**Oryza sativa Os11g0507200 protein (Os11g0507200)**

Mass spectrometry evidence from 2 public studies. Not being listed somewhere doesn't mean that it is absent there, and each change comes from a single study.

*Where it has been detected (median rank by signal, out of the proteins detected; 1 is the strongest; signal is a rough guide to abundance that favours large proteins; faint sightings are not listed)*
  leaf; rank 1800 of 7700 (2 studies, 160 to 3400)
  seed; rank 3700 of 6000 (1 study)

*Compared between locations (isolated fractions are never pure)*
  seed vs leaf, in Oryza sativa: 34-fold lower (n=3)